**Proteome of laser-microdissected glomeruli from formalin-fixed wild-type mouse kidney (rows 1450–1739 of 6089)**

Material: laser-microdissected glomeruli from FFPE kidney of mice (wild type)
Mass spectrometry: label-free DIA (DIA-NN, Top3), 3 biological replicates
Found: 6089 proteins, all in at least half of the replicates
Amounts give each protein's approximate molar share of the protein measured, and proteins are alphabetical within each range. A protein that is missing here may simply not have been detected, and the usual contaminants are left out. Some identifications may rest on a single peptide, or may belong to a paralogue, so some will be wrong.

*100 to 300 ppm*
Acyl-coenzyme A synthetase ACSM5, mitochondrial (Acsm5); ADP-ribosylhydrolase ARH3 (Adprs); Alanine--glyoxylate aminotransferase 2, mitochondrial (Agxt2); CD166 antigen (Alcam); Succinate-semialdehyde dehydrogenase, mitochondrial (Aldh5a1); AP-3 complex subunit beta-1 (Ap3b1/Ap3b2); Adipocyte plasma membrane-associated protein (Apmap); Rho GTPase-activating protein 24 (Arhgap24); Aspartyl/asparaginyl beta-hydroxylase (Asph); V-type proton ATPase subunit D (Atp6v1d); Ataxin-2-like protein (Atxn2l).
Large proline-rich protein BAG6 (Bag6); Flavin reductase (NADPH) (Blvrb); Carbonic anhydrase 5B, mitochondrial (Ca5b); Peripheral plasma membrane protein CASK (Cask); Cell division cycle 5-like protein (Cdc5l); Cadherin-5 (Cdh5); Cytoskeleton-associated protein 5 (Ckap5); CAP-Gly domain-containing linker protein 1 (Clip1); CAP-Gly domain-containing linker protein 2 (Clip2); Bifunctional coenzyme A synthase (Coasy); COP9 signalosome complex subunit 4 (Cops4).
Exportin-2 (Cse1l); Dolichyl-diphosphooligosaccharide--protein glycosyltransferase subunit DAD1 (Dad1); Dolichol-phosphate mannosyltransferase subunit 3 (Dpm3); Cytoplasmic dynein 1 light intermediate chain 2 (Dync1li2); Elongin-C (Eloc); ER membrane protein complex subunit 2 (Emc2); Bifunctional glutamate/proline--tRNA ligase (Eprs1); Endoplasmic reticulum aminopeptidase 1 (Erap1); Fatty acid-binding protein, heart (Fabp3); RNA-binding protein FXR1 (Fxr1); Phospholemman (Fxyd1).
Glutaryl-CoA dehydrogenase, mitochondrial (Gcdh); Glia maturation factor beta (Gmfb); Glucosamine-6-phosphate deaminase 1 (Gnpda1); Golgi integral membrane protein 4 (Golim4); Glycogen synthase kinase-3 alpha (Gsk3a); Glutathione S-transferase Mu 3 (Gstm3); Glutathione S-transferase P 1 (Gstp1); Glutathione S-transferase theta-2 (Gstt2); Huntingtin-interacting protein 1 (Hip1); Huntingtin-interacting protein 1-related protein (Hip1r); Insulin-degrading enzyme (Ide).
Interferon-activable protein 204 (Ifi204); Cation-independent mannose-6-phosphate receptor (Igf2r); Type II inositol 1,4,5-trisphosphate 5-phosphatase (Inpp5b); Importin-7 (Ipo7); Inositol-3-phosphate synthase 1 (Isyna1); Inter-alpha-trypsin inhibitor heavy chain H1 (Itih1); Kynurenine 3-monooxygenase (Kmo); Leucine-rich repeat flightless-interacting protein 1 (Lrrfip1); U6 snRNA-associated Sm-like protein LSm6 (Lsm6); Microtubule-associated protein RP/EB family member 1 (Mapre1); Large ribosomal subunit protein mL65 (Mrps30).
NAD(P)H-hydrate epimerase (Naxe); NADH dehydrogenase [ubiquinone] 1 alpha subcomplex subunit 2 (Ndufa2); Cysteine desulfurase (Nfs1); PEST proteolytic signal-containing nuclear protein (Pcnp); Peroxisomal ATPase PEX1 (Pex1); Mitochondrial-processing peptidase subunit beta (Pmpcb); 5'-AMP-activated protein kinase subunit gamma-1 (Prkag1); 26S proteasome regulatory subunit 6B (Psmc4); Peroxidasin homolog (Pxdn); KH domain-containing RNA-binding protein QKI (Qki); Rho-related GTP-binding protein RhoG (Rhog).
Small ribosomal subunit protein eS17 (Rps17); Ras-related protein R-Ras (Rras); Phosphatidylinositol-3-phosphatase SAC1 (Sacm1l); Ribosome maturation protein SBDS (Sbds); Secretory carrier-associated membrane protein 3 (Scamp3); Semaphorin-3G (Sema3g); Selenide, water dikinase 1 (Sephs1); O-phosphoseryl-tRNA(Sec) selenium transferase (Sepsecs); SAFB-like transcription modulator (Sltm); SWI/SNF-related matrix-associated actin-dependent regulator of chromatin subfamily E member 1 (Smarce1); Small nuclear ribonucleoprotein Sm D2 (Snrpd2).
C-Jun-amino-terminal kinase-interacting protein 4 (Spag9); Serine/arginine-rich splicing factor 6 (Srsf6); Serine/threonine-protein kinase 26 (Stk26); Sulfotransferase 1C2 (Sult1c2); Protein TANC1 (Tanc1); Mitochondrial import inner membrane translocase subunit TIM50 (Timm50); Talin-2 (Tln2); Transmembrane protein 65 (Tmem65); Mitochondrial import receptor subunit TOM70 (Tomm70); Tumor protein D52 (Tpd52); E3 ubiquitin-protein ligase TRIM23 (Trim23).
Thyroid receptor-interacting protein 6 (Trip6); Thioredoxin domain-containing protein 5 (Txndc5); SUMO-conjugating enzyme UBC9 (Ube2i); UDP-glucuronosyltransferase 1-2 (Ugt1a2/Ugt1a6/Ugt1a1/…); Uromodulin (Umod); Uroporphyrinogen decarboxylase (Urod); Serine/threonine-protein kinase WNK1 (Wnk1); YTH domain-containing family protein 3 (Ythdf3).

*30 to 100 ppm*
Abl interactor 1 (Abi1/Abi2); Apoptotic chromatin condensation inducer in the nucleus (Acin1); Acyl-coenzyme A thioesterase 9, mitochondrial (Acot9/Acot10); Low molecular weight phosphotyrosine protein phosphatase (Acp1); Adhesion G protein-coupled receptor F5 (Adgrf5); Alcohol dehydrogenase class-3 (Adh5); Activity-dependent neuroprotector homeobox protein (Adnp); Alpha-methylacyl-CoA racemase (Amacr); Ankyrin-3 (Ank3); Ankyrin repeat domain-containing protein 17 (Ankrd17); Apolipoprotein A-IV (Apoa4); RNA helicase aquarius (Aqr); Arginine and glutamate-rich protein 1 (Arglu1); Rho guanine nucleotide exchange factor 1 (Arhgef1); Splicing regulator ARVCF (Arvcf); Arf-GAP with SH3 domain, ANK repeat and PH domain-containing protein 1 (Asap1); Copper transport protein ATOX1 (Atox1); Sodium/potassium-transporting ATPase subunit alpha-3 (Atp1a3/Atp12a/Atp1a2/…); Sarcoplasmic/endoplasmic reticulum calcium ATPase 3 (Atp2a3); Plasma membrane calcium-transporting ATPase 1 (Atp2b1/Atp2b4); V-type proton ATPase 116 kDa subunit a 4 (Atp6v0a4); V-type proton ATPase subunit C 1 (Atp6v1c1); V-type proton ATPase subunit F (Atp6v1f).
Barrier-to-autointegration factor (Banf1); Pre-mRNA-splicing factor SPF27 (Bcas2); 2-oxoisovalerate dehydrogenase subunit alpha, mitochondrial (Bckdha); 2-oxoisovalerate dehydrogenase subunit beta, mitochondrial (Bckdhb); eIF5-mimic protein 1 (Bzw2); Cell adhesion molecule 4 (Cadm4); Caprin-1 (Caprin1); Caveolin-1 (Cav1); E3 ubiquitin-protein ligase CBL (Cbl); CD151 antigen (Cd151); CD82 antigen (Cd82); Hsp90 co-chaperone Cdc37 (Cdc37); Centromere protein V (Cenpv); Complement factor H (Cfh); Cingulin-like protein 1 (Cgnl1); Charged multivesicular body protein 2b (Chmp2b); Charged multivesicular body protein 4b (Chmp4b); ATP-dependent clpX-like chaperone, mitochondrial (Clpx); Clustered mitochondria protein homolog (Cluh); Protein canopy homolog 2 (Cnpy2); Conserved oligomeric Golgi complex subunit 3 (Cog3); Cytochrome c oxidase subunit 5A, mitochondrial (Cox5a); Quinone oxidoreductase-like protein 2 (Cryzl2).
Casein kinase II subunit alpha' (Csnk2a2); Cleavage stimulation factor subunit 2 tau variant (Cstf2t/Cstf2); CTTNBP2 N-terminal-like protein (Cttnbp2nl); CYFIP-related Rac1 interactor A (Cyria/Cyrib); Disheveled-associated activator of morphogenesis 2 (Daam2/Daam1); ATP-dependent RNA helicase DDX42 (Ddx42); ATP-dependent RNA helicase DHX29 (Dhx29); Dematin (Dmtn); DnaJ homolog subfamily A member 3, mitochondrial (Dnaja3); 5-hydroxymethyl-dUMP N-hydrolase (Dnph1); Dipeptidase 1 (Dpep1); Dipeptidyl peptidase 3 (Dpp3); Enhancer of mRNA-decapping protein 4 (Edc4); Elongation factor 1-beta (Eef1b); Eukaryotic translation initiation factor 4H (Eif4h); Endoplasmic reticulum-Golgi intermediate compartment protein 1 (Ergic1); Constitutive coactivator of PPAR-gamma-like protein 2 (Fam120c); Phenylalanine--tRNA ligase beta subunit (Farsb); Fibulin-5 (Fbln5); Fibrinogen gamma chain (Fgg); FH1/FH2 domain-containing protein 1 (Fhod1); Flotillin-2 (Flot2); Formin-binding protein 1-like (Fnbp1l).
Galactocerebrosidase (Galc); Polypeptide N-acetylgalactosaminyltransferase 2 (Galnt2); Galactose-1-phosphate uridylyltransferase (Galt); 1,4-alpha-glucan-branching enzyme (Gbe1); Golgi apparatus protein 1 (Glg1); Glypican-1 (Gpc1); GTP-binding protein 1 (Gtpbp1); GTP-binding protein 4 (Gtpbp4); Hydroxymethylglutaryl-CoA synthase, cytoplasmic (Hmgcs1); Protein Hook homolog 3 (Hook3); Heat shock 70 kDa protein 1A (Hspa1a/Hspa1b); Isoleucine--tRNA ligase, mitochondrial (Iars2); Interleukin enhancer-binding factor 3 (Ilf3/Strbp); Isochorismatase domain-containing protein 2A (Isoc2a); Inositol 1,4,5-trisphosphate-gated calcium channel ITPR2 (Itpr2/Itpr1); KN motif and ankyrin repeat domain-containing protein 2 (Kank2); Kinesin light chain 4 (Klc4); Laminin subunit alpha-4 (Lama4); Lysosome-associated membrane glycoprotein 2 (Lamp2); LLGL scribble cell polarity complex component 2 (Llgl2); Lipopolysaccharide-responsive and beige-like anchor protein (Lrba); Alpha-2-macroglobulin receptor-associated protein (Lrpap1); U6 snRNA-associated Sm-like protein LSm3 (Lsm3).
Lactotransferrin (Ltf); Leucine zipper protein 1 (Luzp1); Cation-dependent mannose-6-phosphate receptor (M6pr); Mannosyl-oligosaccharide 1,2-alpha-mannosidase IB (Man1a2); Dual specificity mitogen-activated protein kinase kinase 2 (Map2k2); DNA replication licensing factor MCM2 (Mcm2); DNA replication licensing factor MCM5 (Mcm5); Myocyte-specific enhancer factor 2A (Mef2a/Mef2d/Mef2c); Tyrosine-protein kinase Mer (Mertk); Malectin (Mlec); 3-mercaptopyruvate sulfurtransferase (Mpst); Macrophage mannose receptor 1 (Mrc1); Large ribosomal subunit protein mL62 (Mrpl58); Small ribosomal subunit protein bS6m (Mrps6); Mitochondrial carrier homolog 1 (Mtch1); Metaxin-2 (Mtx2); Unconventional myosin-X (Myo10); ATP-dependent (S)-NAD(P)H-hydrate dehydratase (Naxd); NADH dehydrogenase [ubiquinone] 1 alpha subcomplex subunit 12 (Ndufa12); NADH dehydrogenase [ubiquinone] 1 beta subcomplex subunit 10 (Ndufb10); Nuclear factor NF-kappa-B p100 subunit (Nfkb2); Nucleoside diphosphate kinase 3 (Nme3); Nucleophosmin (Npm1).
COUP transcription factor 1 (Nr2f1/Nr2f2); Nardilysin (Nrdc); Neuropilin-1 (Nrp1); Protein numb homolog (Numb); Nuclear pore membrane glycoprotein 210 (Nup210); Nuclear pore complex protein Nup98-Nup96 (Nup98); Beta-parvin (Parvb); Protein disulfide-isomerase A5 (Pdia5); Prefoldin subunit 1 (Pfdn1); Pleckstrin homology-like domain family B member 2 (Phldb2); 14 kDa phosphohistidine phosphatase (Phpt1); Phosphatidylinositol transfer protein beta isoform (Pitpnb); Pyruvate kinase PKLR (Pklr); Pleckstrin homology domain-containing family F member 2 (Plekhf2); Multifunctional procollagen lysine hydroxylase and glycosyltransferase LH3 (Plod3); Plexin domain-containing protein 2 (Plxdc2); Plexin-B2 (Plxnb2); Mitochondrial-processing peptidase subunit alpha (Pmpca); Purine nucleoside phosphorylase (Pnp); NADPH--cytochrome P450 reductase (Por); Phosphopantothenate--cysteine ligase (Ppcs); Protein phosphatase 1B (Ppm1b); Serine/threonine-protein phosphatase 2A 55 kDa regulatory subunit B alpha isoform (Ppp2r2a).
Protein phosphatase 3 catalytic subunit alpha (Ppp3ca/Ppp3cb/Ppp3cc); Serine/threonine-protein phosphatase 4 catalytic subunit (Ppp4c); Prolyl endopeptidase (Prep); cAMP-dependent protein kinase type I-alpha regulatory subunit (Prkar1a); Protein arginine N-methyltransferase 5 (Prmt5); Proteasome subunit beta type-10 (Psmb10); 26S proteasome non-ATPase regulatory subunit 4 (Psmd4); Prostaglandin reductase 2 (Ptgr2); Prostaglandin G/H synthase 1 (Ptgs1); Uncharacterized protein FLJ45252 homolog (Q6PIU9); Ras-related protein Rab-21 (Rab21); E3 SUMO-protein ligase RanBP2 (Ranbp2); Arginine--tRNA ligase, cytoplasmic (Rars1); Mitochondrial Rho GTPase 1 (Rhot1); Large ribosomal subunit protein eL21 (Rpl21); Large ribosomal subunit protein eL24 (Rpl24); Large ribosomal subunit protein uL6 (Rpl9); Large ribosomal subunit protein P1 (Rplp1); Regulation of nuclear pre-mRNA domain-containing protein 1B (Rprd1b); Ras-related protein R-Ras2 (Rras2); Reticulon-3 (Rtn3); Protein S100-A11 (S100a11); Succinate dehydrogenase [ubiquinone] cytochrome b small subunit, mitochondrial (Sdhd).
Vesicle-trafficking protein SEC22b (Sec22b); Protein transport protein Sec23B (Sec23b); Splicing factor 3B subunit 6 (Sf3b6); Solute carrier family 22 member 2 (Slc22a2); Solute carrier family 2, facilitated glucose transporter member 2 (Slc2a2); Band 3 anion transport protein (Slc4a1); STE20-like serine/threonine-protein kinase (Slk); SWI/SNF-related matrix-associated actin-dependent regulator of chromatin subfamily B member 1 (Smarcb1); SNW domain-containing protein 1 (Snw1); Translocon-associated protein subunit delta (Ssr4); Serine/threonine-protein kinase 11-interacting protein (Stk11ip); Stathmin (Stmn1); Serine-threonine kinase receptor-associated protein (Strap); Syntaxin-binding protein 3 (Stxbp3); Heterogeneous nuclear ribonucleoprotein Q (Syncrip); Tubulin-specific chaperone D (Tbcd); Treacle protein (Tcof1); Very-long-chain enoyl-CoA reductase (Tecr); Metalloproteinase inhibitor 3 (Timp3); Thymosin beta-10 (Tmsb10); Torsin-1A-interacting protein 2 (Tor1aip2); E3 ubiquitin/ISG15 ligase TRIM25 (Trim25); E3 ubiquitin-protein ligase TRIM47 (Trim47).
Transformation/transcription domain-associated protein (Trrap); TSC22 domain family protein 1 (Tsc22d1); Tetratricopeptide repeat protein 38 (Ttc38); Uridine 5'-monophosphate synthase (Umps); Protein unc-45 homolog A (Unc45a); Ubiquitin carboxyl-terminal hydrolase 14 (Usp14); Ubiquitin carboxyl-terminal hydrolase 7 (Usp7); Vacuolar protein sorting-associated protein 52 homolog (Vps52); Vesicle transport through interaction with t-SNAREs homolog 1B (Vti1b); Transcriptional coactivator YAP1 (Yap1).